## Rbl2 Retinoblastoma-like protein 2 in Mus musculus

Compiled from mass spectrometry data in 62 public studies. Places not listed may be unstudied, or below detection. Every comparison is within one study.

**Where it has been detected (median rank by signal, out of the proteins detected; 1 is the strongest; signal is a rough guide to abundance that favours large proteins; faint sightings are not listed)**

  primary neurons	no. 720 of 9200 (1 study)
  naive CD4+ T cells	no. 1300 of 4200 (2 studies, 1200 to 1300)
  glomeruli	no. 2900 of 9700 (1 study)
  induced regulatory T cells	no. 2100 of 3800 (1 study)
  Th17 cells	no. 2800 of 6000 (1 study)
  brain	no. 3600 of 8300 (5 studies, 2900 to 5900)
  CD4+ T cells	no. 3300 of 7100 (3 studies, 3000 to 3900)
  retina	no. 3000 of 5900 (2 studies, 2900 to 3100)
  activated CD4+ T cells	no. 2800 of 4600 (2 studies, 2300 to 3300)
  lung neutrophils	no. 2800 of 4200 (1 study)
  kidney	no. 4200 of 9200 (2 studies, 2600 to 5700)
  embryonic fibroblasts	no. 4200 of 9000 (1 study)
  astrocytes	no. 3500 of 6100 (1 study)
  spinal cord macrophages	no. 4100 of 8400 (1 study)
  dentate gyrus	no. 3100 of 4700 (1 study)
  Th2 cells	no. 3900 of 7200 (2 studies, 3900 to 4000)
  microglia	no. 4100 of 7400 (3 studies, 3200 to 4300)
  heart left ventricle	no. 3500 of 5000 (1 study)
  γδT17 cells	no. 3900 of 6100 (1 study)
  CD8+ T cells	no. 4200 of 6900 (4 studies, 3800 to 5100)
  blood myeloid cells	no. 4100 of 6000 (1 study)
  B cells	no. 4300 of 6800 (2 studies, 4200 to 4400)
  lung	no. 5000 of 8800 (2 studies, 4600 to 5400)
  cytotoxic T cells	no. 4300 of 6600 (1 study)
  cerebral cortex	no. 4300 of 6300 (1 study)
  bone marrow-derived macrophages	no. 4800 of 7800 (1 study)
  spleen	no. 4600 of 7300 (2 studies, 3300 to 5900)
  T cells	no. 4400 of 6500 (2 studies, 4000 to 4800)
  lymph node T cells	no. 4600 of 7000 (1 study)
  IMG microglial cells	no. 5000 of 8100 (1 study)
  fibroblasts	no. 5000 of 7900 (1 study)
  kidney glomerulus	no. 5400 of 8800 (1 study)
  lung fibroblasts	no. 4900 of 7100 (1 study)
  liver	no. 6100 of 11000 (1 study)
  subcutaneous adipose tissue	no. 5600 of 8700 (1 study)
  visceral adipose tissue	no. 5700 of 8700 (1 study)
  striatum	no. 6000 of 8800 (1 study)

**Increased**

  primary B cells from mouse lymph nodes; MYCi361 vs untreated, both activated: 2.5x (n=3)
  splenic CD23+ B cells from mice, purified and stimulated in vitro; TLR9 ligand added vs none, in wild-type B cells stimulated with anti-IgM and anti-CD40: 1.5x (n=4)
  splenic CD23+ B cells from mice, purified and stimulated in vitro; TLR9 ligand added vs none, in Rock1 knockout B cells stimulated with anti-IgM and anti-CD40: 1.6x (n=4)
  bone marrow-derived macrophages differentiated in vitro with M-CSF from C57BL/6J mice; LPS plus dexamethasone vs LPS alone (24 h): 1.5x (n=4)
  primary CD4+ T cells from mice transduced with an empty vector; CD3/CD28 activation for 48 h vs non-stimulated, empty vector: 1.5x (n=4)
  in vitro activated cytotoxic T lymphocytes from mouse, maintained in IL-2; Usp30 knockout vs wild type, IL-2 maintained: 1.6x (n=4)
  in vitro activated cytotoxic T lymphocytes from mouse, maintained in IL-2; Usp30 knockout vs wild type, both restimulated with anti-CD3 for 4.5 h: 1.7x (n=4)
  in vitro activated cytotoxic T lymphocytes from mouse, maintained in IL-2; Usp30 knockout vs wild type, both restimulated with anti-CD3 for 4.5 h plus cycloheximide: 1.9x (n=4)
  mouse EPP2 pancreatic cancer cells with doxycycline-induced Cas9; 50 nM rapamycin (40 h) vs DMSO in Ctu1 knockout cells: 1.8x (n=5)
  mouse EPP2 pancreatic cancer cells with doxycycline-induced Cas9; 50 nM rapamycin (40 h) vs DMSO in Elp3 knockout cells: 2.3x (n=5)
  allograft tumors of mouse melanoma cells grown in C57BL/6 mice; Ndufs4 knockout vs non-targeting control: 1.5x (n=4)

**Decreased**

  primary B cells from mouse lymph nodes, activated in culture; LPS + IL-4 stimulation vs naive: 11x (n=3)
  primary B cells from mouse lymph nodes; activated vs naive: 4.9x (n=3)
  CD19+ B cells sorted from lymph nodes of adult C57BL/6 mice; LPS and IL-4 (24 h) vs naive: 2.8x (n=3)
  B cells purified from lymph nodes of adult C57BL/6 mice; anti-CD40 + IL-4 (40 h) vs naive: 5.8x (n=3)
  B cells purified from lymph nodes of adult C57BL/6 mice; anti-IgM + anti-CD40 (40 h) vs naive: quantified only in naive (n=3)
  B cells purified from lymph nodes of adult C57BL/6 mice; anti-IgM + anti-CD40 + IL-4 (40 h) vs naive: 37x (n=3)
  B cells purified from lymph nodes of adult C57BL/6 mice; anti-IgM + IL-4 (40 h) vs naive: 17x (n=3)
  activated OT-1 CD8 T cells expanded in culture from mouse lymph nodes, fixed and sorted by cell cycle phase; late G1 (high phospho-Rb) vs G0/early G1 (low phospho-Rb): 3x (n=3)
  CD8+ T cells from wild-type mice; CD3/CD28 stimulation for 48 h vs not stimulated, Foxk1 knockout: 5.6x (n=4)
  intestinal epithelial cells isolated from the colon of mice; wild-type Citrobacter rodentium infection vs uninfected: 1.4x (n=2)
  liver of mice; liver-specific Lonp1 knockout vs wild type: 2.2x (n=3)

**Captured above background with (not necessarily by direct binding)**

  immunoprecipitates from liver nuclear extracts of mice; anti-PER2 immunoprecipitation vs IgG control, wild-type extract: quantified only in PER2 IP wild-type (n=2)
  immunoprecipitates from liver nuclear extracts of mice; anti-PER2 immunoprecipitation from wild-type vs Per1/2 knockout extract: quantified only in PER2 IP wild-type (n=2)
  anti-E2f4 and control IgG immunoprecipitates from mouse p19/Nras cells; E2f4 antibody pull-down vs control IgG pull-down, in Trim33 wild-type cells: quantified only in WT E2f4 IP (n=3)

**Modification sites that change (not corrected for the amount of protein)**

  S1055 phosphorylation (Q64700): mouse Ba/F3 pro-B cells expressing JAK2; ruxolitinib and EPO vs EPO alone, wild-type JAK2: 2.1x higher (n=4)
  S1064 phosphorylation (Q64700): mouse Ba/F3 pro-B cells expressing JAK2 V617F; Ybx1 shRNA knockdown vs non-targeting shRNA: 1.6x lower (n=4)
  S37 phosphorylation (Q64700): mouse Ba/F3 cells expressing FLT3-ITD with the insertion in the juxtamembrane domain; quizartinib (24 h) vs untreated: 4.2x higher (n=4)
  S37 phosphorylation (Q64700): mouse Ba/F3 cells expressing FLT3-ITD with the insertion in the tyrosine kinase domain; quizartinib (24 h) vs untreated: 2.1x higher (n=4)
  S410 phosphorylation (Q64700): mouse Ba/F3 pro-B cells expressing JAK2; ruxolitinib and EPO vs EPO alone, wild-type JAK2: 2.7x higher (n=4)
  S636 and/or T639 phosphorylation (Q64700): mouse Ba/F3 pro-B cells expressing JAK2; ruxolitinib and EPO vs EPO alone, wild-type JAK2: 1.9x higher (n=4)
  S684 phosphorylation (Q64700): mouse Ba/F3 pro-B cells expressing JAK2; ruxolitinib and EPO vs EPO alone, wild-type JAK2: 1.7x higher (n=4)
  S942 phosphorylation (Q64700): mouse Ba/F3 pro-B cells expressing JAK2; ruxolitinib and EPO vs EPO alone, wild-type JAK2: 2.1x higher (n=4)
  S942 phosphorylation (Q64700): mouse Ba/F3 cells expressing FLT3-ITD with the insertion in the juxtamembrane domain; quizartinib (24 h) vs untreated: 3x higher (n=4)
  S946 phosphorylation (Q64700): hippocampus of adult male C57BL/6N mice; pilocarpine-induced status epilepticus vs mock treatment, both 4 h after, diazepam given to both: 1.5x higher (n=4)
  S975 phosphorylation (Q64700): mouse Ba/F3 pro-B cells expressing JAK2; ruxolitinib and EPO vs EPO alone, wild-type JAK2: 2.2x higher (n=4)
  T1027 and/or S1031 phosphorylation (Q64700): mouse Ba/F3 pro-B cells expressing JAK2; JAK2 V617F vs wild-type JAK2, both untreated: 2x lower (n=4)
  T1027 and/or S1031 phosphorylation (Q64700): mouse Ba/F3 pro-B cells expressing JAK2; ruxolitinib and EPO vs EPO alone, wild-type JAK2: 1.9x higher (n=4)
  T414 phosphorylation (Q64700): mouse Ba/F3 pro-B cells expressing JAK2; JAK2 V617F vs wild-type JAK2, both untreated: 2.1x lower (n=4)
  T952 phosphorylation (Q64700): mouse Ba/F3 pro-B cells expressing JAK2; JAK2 V617F vs wild-type JAK2, both untreated: 2.2x lower (n=4)
  T980 phosphorylation (Q64700): mouse Ba/F3 pro-B cells expressing JAK2; ruxolitinib and EPO vs EPO alone, wild-type JAK2: 1.7x higher (n=4)